# Bos taurus FXN (Frataxin, mitochondrial) [Q05B87]

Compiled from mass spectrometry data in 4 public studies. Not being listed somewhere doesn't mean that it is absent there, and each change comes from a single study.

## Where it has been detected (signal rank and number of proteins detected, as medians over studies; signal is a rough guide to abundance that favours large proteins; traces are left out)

submandibular gland [rank 1300 of 3100 (1 study)]
testis [rank 1700 of 4400 (1 study)]
kidney [rank 3500 of 5200 (1 study)]

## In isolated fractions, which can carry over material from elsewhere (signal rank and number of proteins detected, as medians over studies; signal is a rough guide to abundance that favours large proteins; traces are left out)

heart, mitochondria [rank 920 of 3500 (1 study)]